== SCARB1 (Scavenger receptor class B member 1), Sus scrofa ==

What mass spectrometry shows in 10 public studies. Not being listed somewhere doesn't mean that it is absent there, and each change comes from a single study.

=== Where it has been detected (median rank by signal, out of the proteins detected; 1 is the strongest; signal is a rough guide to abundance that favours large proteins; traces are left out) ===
* anterior pituitary cells — #780 of 6400 (1 study)
* granulosa cells — #750 of 3100 (1 study)
* liver — #1200 of 3700 (2 studies, 1000 to 1300)
* pancreatic ductal organoids — #2800 of 8300 (1 study)
* jejunum — #2100 of 3500 (1 study)
* pancreas — #4500 of 6900 (1 study)

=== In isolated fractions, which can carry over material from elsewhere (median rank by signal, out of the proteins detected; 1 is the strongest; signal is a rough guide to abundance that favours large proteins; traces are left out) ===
* seminal plasma, extracellular vesicles — #330 of 1700 (3 studies, 140 to 510)